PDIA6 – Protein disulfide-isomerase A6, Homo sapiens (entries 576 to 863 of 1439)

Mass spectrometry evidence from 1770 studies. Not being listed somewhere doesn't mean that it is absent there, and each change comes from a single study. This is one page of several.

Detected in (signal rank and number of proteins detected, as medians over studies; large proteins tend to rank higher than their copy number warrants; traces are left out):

* 293T cells (Homo sapiens with Severe acute respiratory syndrome coronavirus 2); no. 350 of 7600 (1 study)
* blood platelets; no. 210 of 2600 (4 studies, 120 to 240)
* trophoblast stem cells; no. 290 of 5200 (2 studies, 250 to 340)
* 3D intestinal model (Homo sapiens with Entamoeba histolytica); no. 140 of 1200 (1 study)
* H1688 cells; no. 190 of 2200 (1 study)
* T-ALL cells; no. 280 of 4800 (2 studies, 120 to 450)
* HFFF-TERT fibroblasts (Homo sapiens with human cytomegalovirus); no. 310 of 5800 (1 study)
* melanoma tumor; no. 220 of 2700 (1 study)
* intrahepatic cholangiocarcinoma cell lines; no. 210 of 2700 (1 study)
* 143B cells; no. 280 of 4500 (1 study)
* 293T cells; no. 300 of 5400 (2 studies, 280 to 330)
* HLE-B3 cells; no. 280 of 4600 (1 study)
* IMR-32 cells; no. 230 of 3200 (1 study)
* iPSC-derived cortical neurons; no. 310 of 5500 (2 studies, 120 to 500)
* neurons; no. 320 of 5800 (1 study)
* NIH:OVCAR-3 cells; no. 300 of 4900 (1 study)
* LN-18 cells; no. 200 of 2300 (1 study)
* PANC-1 and stellate cell co-culture; no. 200 of 2200 (1 study)
* HCT116 cells; no. 310 of 5400 (32 studies, middle half 220 to 390)
* lung alveoli; no. 180 of 1700 (1 study)
* kidney tubules; no. 300 of 5000 (1 study)
* NCI-H1975 cells; no. 320 of 5500 (2 studies, 260 to 380)
* mammary epithelial and breast cancer cell lines; no. 280 of 4300 (1 study)
* NB1 cells; no. 400 of 8300 (2 studies, 180 to 610)
* cancer-associated fibroblasts; no. 360 of 6700 (2 studies, 150 to 560)
* D283 Med cells; no. 430 of 9600 (1 study)
* MKL-1 cells (Homo sapiens with Merkel cell polyomavirus); no. 270 of 3900 (1 study)
* SK-BR-3 cells; no. 330 of 5600 (3 studies, 260 to 580)
* Huh1 cells; no. 340 of 5900 (2 studies, 280 to 390)
* SW48 cells; no. 260 of 3400 (1 study)
* amnion; no. 200 of 2100 (1 study)
* NLF cells; no. 270 of 3600 (1 study)
* high-grade glioma; no. 260 of 3500 (2 studies, 170 to 360)
* MDA-MB-231 cells; no. 290 of 4200 (39 studies, middle half 160 to 400)
* PeTa cells; no. 270 of 3700 (1 study)
* terminal ileum; no. 180 of 1500 (1 study)
* A673 cells; no. 350 of 5900 (2 studies, 150 to 540)
* Mast97 cells; no. 420 of 8700 (1 study)
* anterior lens capsule; no. 330 of 5500 (1 study)
* circulating osteoprogenitor cells; no. 240 of 2900 (1 study)
* organotypic epidermis; no. 370 of 6700 (1 study)
* Burkitt lymphoma tumor; no. 320 of 4900 (1 study)
* LOUCY cells; no. 280 of 3600 (1 study)
* H1792 cells; no. 240 of 2900 (1 study)
* thoracic aorta; no. 380 of 6800 (1 study)
* iPSC-derived neural stem cells; no. 180 of 1500 (1 study)
* SK-MEL-239 cells; no. 320 of 4700 (1 study)
* SEM cells; no. 420 of 8100 (1 study)
* HMEC-1 cells; no. 270 of 3300 (1 study)
* medulloblastoma tumor; no. 420 of 8300 (1 study)
* epithelial cells; no. 250 of 2900 (1 study)
* SF188 cells; no. 250 of 2800 (1 study)
* intervertebral disc (Homo sapiens with Mycobacterium tuberculosis); no. 180 of 1400 (1 study)
* breast cell lines; no. 230 of 2300 (1 study)
* left ventricle myocardium; no. 250 of 2700 (3 studies, 180 to 700)
* nasal mucosa; no. 240 of 2400 (2 studies, 120 to 350)
* UT-7 cells; no. 370 of 5900 (1 study)
* fibroblasts (Homo sapiens with human cytomegalovirus); no. 390 of 6600 (1 study)
* NCI-H838 cells; no. 270 of 3100 (1 study)
* meningioma; no. 160 of 1100 (3 studies, 85 to 380)
* UPMD2 cells; no. 270 of 3200 (1 study)
* ascending colon; no. 230 of 2300 (1 study)
* NCI-H1568 cells; no. 410 of 7200 (1 study)
* sonicate fluid; no. 250 of 2700 (1 study)
* honeycomb cyst airway; no. 290 of 3500 (1 study)
* MSTO-211H spheroids; no. 93 of 360 (1 study)
* monocyte-derived dendritic cells; no. 220 of 2100 (1 study)
* NCI-H929 cells; no. 450 of 8500 (1 study)
* SNU-423 cells; no. 400 of 6600 (1 study)
* HFF cells infected with parasites (Toxoplasma gondii with Homo sapiens); no. 310 of 4000 (1 study)
* breast; no. 230 of 2300 (6 studies, 210 to 340)
* gingiva; no. 190 of 1400 (1 study)
* limbal epithelial stem cells; no. 320 of 4100 (1 study)
* CD4+ T cells; no. 360 of 5200 (4 studies, 210 to 510)
* pancreatic stellate cells; no. 250 of 2600 (2 studies, 250 to 260)
* KARPAS-45 cells; no. 290 of 3400 (1 study)
* pancreatic tumor stroma; no. 220 of 1900 (1 study)
* MEL202 R625G-DEG cells; no. 450 of 7900 (1 study)
* melanoma; no. 430 of 7300 (3 studies, 200 to 490)
* SCaBER cells; no. 370 of 5400 (1 study)
* KURAMOCHI cells; no. 360 of 5100 (1 study)
* differentiated neurons; no. 290 of 3200 (1 study)
* HCA2 fibroblasts; no. 230 of 2000 (1 study)
* MCF7 and T47D cells; no. 440 of 7400 (1 study)
* BLM cells; no. 450 of 7700 (1 study)
* Hs 766T cells; no. 250 of 2400 (2 studies, 240 to 260)
* esophageal epithelium; no. 260 of 2500 (1 study)
* right ventricle myocardium; no. 260 of 2600 (1 study)
* liver spheroids; no. 320 of 3700 (2 studies, 270 to 360)
* KM12L4a cells; no. 390 of 5600 (1 study)
* HepaRG cells; no. 240 of 2200 (3 studies, 230 to 260)
* CD8+ T cells; no. 250 of 2400 (4 studies, 81 to 550)
* prostate tumor xenograft; no. 200 of 1500 (1 study)
* kidney tubulointerstitium; no. 430 of 6800 (1 study)
* SiHa cells; no. 200 of 1400 (1 study)
* ovary; no. 320 of 3600 (2 studies, 230 to 400)
* OV81.2 cells; no. 450 of 7200 (1 study)
* HFFF2 cells (Homo sapiens with Human betaherpesvirus 5); no. 440 of 6800 (1 study)
* synovial fibroblasts; no. 250 of 2200 (3 studies, 44 to 260)
* mammary gland; no. 160 of 950 (1 study)
* dentate gyrus; no. 370 of 4900 (1 study)
* naive pluripotent stem cells; no. 350 of 4300 (1 study)
* 3D bone model; no. 310 of 3300 (1 study)
* gastric tumor tissue; no. 210 of 1500 (1 study)
* oocytes; no. 230 of 1900 (1 study)
* epiretinal membrane; no. 180 of 1200 (1 study)
* MRC-5 cells; no. 320 of 3500 (3 studies, 110 to 330)
* placental villi; no. 310 of 3200 (1 study)
* JSQ-3 cells; no. 310 of 3300 (1 study)
* white blood cells; no. 250 of 2100 (2 studies, 220 to 280)
* kidney; no. 290 of 2700 (10 studies, middle half 230 to 410)
* kidney cortex; no. 310 of 3100 (3 studies, 240 to 680)
* WaGa cells (Homo sapiens with Merkel cell polyomavirus); no. 360 of 4200 (1 study)
* skeletal muscle myotubes; no. 320 of 3400 (2 studies, 110 to 540)
* 1BR3-hTERT cells; no. 480 of 7400 (1 study)
* embryoid bodies; no. 470 of 7200 (1 study)
* carotid atherosclerotic plaque; no. 310 of 3000 (2 studies, 290 to 320)
* urinary bladder; no. 310 of 3100 (2 studies, 260 to 350)
* prostate; no. 280 of 2500 (5 studies, 170 to 420)
* adipose tissue mast cells; no. 300 of 3000 (1 study)
* Jurkat cells; no. 420 of 5600 (19 studies, middle half 330 to 600)
* Patu-T cells; no. 300 of 2800 (1 study)
* ES-2 cells; no. 400 of 4800 (1 study)
* air-liquid interface bronchial epithelial cultures (Homo sapiens with Rhinovirus C); no. 250 of 1900 (1 study)
* RT-112 cells; no. 290 of 2600 (2 studies)
* ovarian clear cell carcinoma cells; no. 450 of 6100 (1 study)
* articular cartilage; no. 150 of 630 (3 studies, 77 to 470)
* hematopoietic stem cells; no. 340 of 3500 (1 study)
* oral squamous cell carcinoma tissue; no. 240 of 1700 (1 study)
* lung; no. 330 of 3100 (11 studies, middle half 190 to 340)
* triple-negative breast cancer cells; no. 280 of 2300 (1 study)
* neutrophils; no. 330 of 3100 (4 studies, 270 to 390)
* colon submucosa/wall; no. 330 of 3000 (1 study)
* hepatocyte spheroids; no. 340 of 3200 (3 studies, 250 to 370)
* SW480 and SW620 cells; no. 370 of 3700 (1 study)
* KBM-7 cells; no. 530 of 7500 (1 study)
* intermediate monocytes; no. 390 of 4100 (1 study)
* RD cells (Homo sapiens with Enterovirus A71); no. 310 of 2600 (1 study)
* CD4+CCR6+ T cells; no. 440 of 5000 (1 study)
* skin mast cells; no. 340 of 2900 (1 study)
* pheochromocytoma cells; no. 380 of 3600 (1 study)
* aortic valve; no. 390 of 3800 (1 study)
* dental pulp; no. 190 of 870 (1 study)
* endothelial cells; no. 330 of 2700 (2 studies, 110 to 540)
* PEER cells; no. 370 of 3400 (1 study)
* lung airway cells; no. 240 of 1500 (1 study)
* thrombus; no. 270 of 1800 (2 studies, 180 to 360)
* infrarenal aorta; no. 310 of 2300 (1 study)
* BT-474 cells; no. 490 of 5800 (4 studies, 260 to 1000)
* HEK293T cells (Homo sapiens with Human immunodeficiency virus 2); no. 180 of 820 (1 study)
* intestine; no. 310 of 2400 (2 studies, 280 to 350)
* activated CD4+ T cells; no. 380 of 3400 (1 study)
* iPSC-derived retinal pigment epithelium; no. 570 of 7600 (1 study)
* hippocampal graft (Homo sapiens with Mus musculus); no. 570 of 7600 (1 study)
* HFFF2 cells; no. 540 of 6700 (1 study)
* OKF6/TERT1 cells; no. 420 of 4100 (1 study)
* iPSC-derived neuronal cells; no. 580 of 7600 (1 study)
* epithelium overlying fibroblastic foci; no. 330 of 2500 (1 study)
* NCI-H660 cells; no. 650 of 9500 (1 study)
* pelvis bone marrow; no. 490 of 5500 (1 study)
* buccal epithelial cells; no. 140 of 440 (1 study)
* HaCaT cells; no. 320 of 2300 (10 studies, middle half 250 to 500)
* SiHa cells (Homo sapiens with Human papillomavirus type 16); no. 430 of 3900 (1 study)
* HFFF-TERT fibroblasts; no. 570 of 6900 (2 studies, 290 to 850)
* sperm; no. 350 of 2600 (9 studies, middle half 300 to 400)
* iPSC-derived cardioids; no. 470 of 4600 (1 study)
* fibroblastic foci; no. 310 of 2000 (2 studies, 220 to 400)
* blood neutrophils; no. 410 of 3500 (10 studies, middle half 320 to 510)
* esophagus; no. 370 of 2800 (6 studies, 230 to 580)
* T2 cells; no. 480 of 4700 (1 study)
* upper respiratory tract swabs (Homo sapiens with Severe acute respiratory syndrome coronavirus 2); no. 240 of 1200 (1 study)
* LNCaP-abl cells; no. 300 of 1900 (1 study)
* pleura; no. 520 of 5500 (1 study)
* adipocytes; no. 430 of 3700 (2 studies, 310 to 550)
* HSB-2 cells; no. 410 of 3300 (1 study)
* JeKo-1 cells; no. 530 of 5500 (1 study)
* carotid artery; no. 250 of 1300 (2 studies, 130 to 380)
* epidermis; no. 320 of 2100 (4 studies, 220 to 1100)
* sputum; no. 310 of 1800 (3 studies, 290 to 360)
* CCRF-CEM cells; no. 430 of 3600 (1 study)
* HCT-15 cells; no. 550 of 5900 (2 studies, 120 to 980)
* HFFF-TERT fibroblasts (Homo sapiens with Vaccinia virus); no. 600 of 6900 (2 studies, 320 to 880)
* right atrium; no. 520 of 5200 (2 studies, 500 to 550)
* HPB-ALL cells; no. 420 of 3200 (1 study)
* B cells; no. 400 of 2900 (3 studies, 160 to 2800)
* low-grade serous ovarian cancer cells; no. 430 of 3400 (1 study)
* trigeminal ganglion; no. 350 of 2300 (1 study)
* mural thrombus; no. 310 of 1700 (1 study)
* internal thoracic artery endothelial cells; no. 410 of 3000 (1 study)
* mitral valve; no. 320 of 1900 (2 studies, 240 to 400)
* right atrial appendage; no. 470 of 3900 (1 study)
* outer annulus fibrosus; no. 290 of 1500 (1 study)
* MOLT-16 cells; no. 430 of 3400 (1 study)
* SW620 cells; no. 540 of 5000 (6 studies, 190 to 660)
* pancreatic ductal adenocarcinoma cells; no. 290 of 1400 (1 study)
* TEX cells; no. 630 of 6800 (1 study)
* stratum corneum; no. 460 of 3500 (1 study)
* gingival crevicular fluid (Homo sapiens with microbial community); no. 380 of 2500 (1 study)
* left ventricle; no. 550 of 5000 (5 studies, 460 to 710)
* abdominal aorta; no. 190 of 600 (1 study)
* arterial media; no. 200 of 670 (1 study)
* intervertebral disc; no. 290 of 1400 (1 study)
* placental villi (Homo sapiens with Zika virus); no. 440 of 3200 (1 study)
* cancer cell lines; no. 660 of 6900 (2 studies, 330 to 980)
* HEK293T cells (Homo sapiens with Human immunodeficiency virus 1); no. 220 of 800 (1 study)
* memory T cells; no. 590 of 5500 (1 study)
* vestibular schwannoma; no. 180 of 530 (1 study)
* SUP-T1 cells; no. 410 of 2700 (2 studies, 390 to 430)
* T47D cells; no. 520 of 4300 (8 studies, middle half 290 to 630)
* KM12 cells; no. 600 of 5500 (2 studies, 450 to 740)
* BxPC-3 cells; no. 470 of 3300 (3 studies, 400 to 480)
* left atrium; no. 600 of 5300 (1 study)
* breast lobules; no. 250 of 900 (1 study)
* skull; no. 540 of 4200 (2 studies, 230 to 840)
* MOLT-4 cells; no. 620 of 5600 (2 studies, 490 to 740)
* jaw bone; no. 110 of 190 (1 study)
* cartilage; no. 210 of 620 (1 study)
* C-33 A cells; no. 310 of 1400 (1 study)
* soleus muscle; no. 570 of 4700 (2 studies, 400 to 740)
* mesangial cells; no. 700 of 6800 (1 study)
* blood serum; no. 310 of 1300 (1 study)
* nasal epithelium ALI culture (Homo sapiens with Severe acute respiratory syndrome coronavirus 2); no. 560 of 4300 (1 study)
* induced regulatory T cells; no. 510 of 3500 (1 study)
* imBMEP-A cells; no. 510 of 3500 (1 study)
* medial ganglionic eminence; no. 240 of 760 (1 study)
* glomerulus; no. 370 of 1800 (5 studies, 320 to 400)
* SNU-C5 cells (Homo sapiens with Escherichia coli); no. 830 of 9100 (1 study)
* B-ALL cells; no. 370 of 1800 (1 study)
* urothelial cells (Homo sapiens with BK polyomavirus); no. 760 of 7500 (1 study)
* OCI-Ly1 cells; no. 780 of 7900 (1 study)
* appendix; no. 390 of 2000 (1 study)
* small airway; no. 450 of 2600 (1 study)
* subcutaneous adipose tissue; no. 490 of 3100 (4 studies, 360 to 840)
* urothelial cells; no. 760 of 7500 (1 study)
* myospheres; no. 440 of 2500 (1 study)
* naive B cells; no. 510 of 3300 (2 studies, 450 to 560)
* semen; no. 310 of 1300 (2 studies, 210 to 420)
* dermis; no. 420 of 2300 (3 studies, 57 to 680)
* medulla-derived Silk-Ovarioids; no. 220 of 580 (1 study)
* SNU-C5 cells; no. 800 of 8000 (1 study)
* P12-ICHIKAWA cells; no. 520 of 3300 (1 study)
* dorsal subventricular zone; no. 250 of 770 (1 study)
* regulatory T cells; no. 500 of 3100 (1 study)
* HCC38 cells; no. 280 of 960 (1 study)
* visceral adipose tissue; no. 430 of 2300 (3 studies, 420 to 460)
* NCM460 cells; no. 340 of 1300 (1 study)
* heart; no. 480 of 2800 (5 studies, 370 to 950)
* heart left ventricle; no. 510 of 3100 (5 studies, 400 to 940)
* brain; no. 620 of 4500 (4 studies, 530 to 1000)
* glomeruli; no. 370 of 1600 (3 studies, 260 to 440)
* lateral ganglionic eminence; no. 260 of 770 (1 study)
* tubulointerstitium; no. 340 of 1300 (1 study)
* gastric tumor tissue immune cells; no. 380 of 1600 (1 study)
* ocular surface; no. 380 of 1600 (1 study)
* cortex-derived Silk-Ovarioids; no. 230 of 580 (1 study)
* olfactory mucosa; no. 550 of 3300 (1 study)
* femoral artery; no. 580 of 3600 (1 study)
* fibroblasts (Homo sapiens with Human betaherpesvirus 5); no. 800 of 6900 (1 study)
* HFFF-TERT fibroblasts (Homo sapiens with Human betaherpesvirus 5); no. 810 of 7000 (2 studies, 600 to 1000)
* cervical squamous cell carcinoma cells; no. 770 of 6300 (1 study)
* retinal pigment epithelium; no. 830 of 7100 (1 study)
* uterine fluid; no. 480 of 2400 (1 study)
* nasal epithelium ALI culture; no. 640 of 4300 (1 study)
* parietal cortex; no. 600 of 3700 (1 study)
* interventricular septum; no. 740 of 5400 (1 study)
* kidney stone; no. 200 of 400 (1 study)
* gastric tumor stroma; no. 390 of 1500 (1 study)
* thymus; no. 560 of 3100 (1 study)
* leukocytes; no. 300 of 880 (1 study)
* vertebra bone marrow; no. 740 of 5400 (1 study)
* occipital cortex; no. 620 of 3800 (1 study)
* medulla oblongata; no. 550 of 2900 (1 study)
* dermal interstitial fluid; no. 360 of 1300 (1 study)
* gingival crevicular fluid; no. 300 of 880 (1 study)
* vertebral bone marrow; no. 280 of 760 (1 study)
* skin; no. 460 of 2000 (15 studies, middle half 360 to 570)
* ALL-SIL cells; no. 590 of 3300 (1 study)
* vertebral bone; no. 200 of 360 (1 study)
* cerebellar white matter; no. 320 of 890 (1 study)
* myocardium; no. 560 of 2800 (1 study)
* skin dermal-epidermal junction; no. 320 of 920 (1 study)
* premotor cortex; no. 650 of 3700 (1 study)
* cerebellum; no. 650 of 3700 (5 studies, 480 to 1900)
* urothelial tumor cells; no. 650 of 3700 (1 study)
* renal proximal tubular epithelial cells; no. 940 of 7500 (1 study)
* anus; no. 550 of 2600 (1 study)
* MDA-MB-231-LM2 cells; no. 820 of 5600 (1 study)
* fibroblasts (Homo sapiens with Murine respirovirus); no. 940 of 7300 (1 study)